Phenylalanylproline

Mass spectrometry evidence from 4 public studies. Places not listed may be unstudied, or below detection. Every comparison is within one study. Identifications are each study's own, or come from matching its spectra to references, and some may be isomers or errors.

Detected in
- blood plasma (Homo sapiens); 1 study
- liver (Homo sapiens); 1 study
- Fh1fl/fl cells (Mus musculus); 1 study
- Fh1-/- cells (Mus musculus); 1 study
- small cell lung cancer cells (Mus musculus); 1 study

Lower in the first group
- mouse Fh1-/- kidney-derived cell clones CL1 and CL19 vs mouse Fh1fl/fl kidney-derived cells; Fh1 knockout vs Fh1fl/fl, both with non-targeting siRNA: 2.2× (n=5)
- small cell lung cancer cells derived from Rb1/Trp53 floxed (RP) mouse tumours; ASCL1-high neuroendocrine floaters vs ASCL1-low non-neuroendocrine stickers: 2.4× (n=10)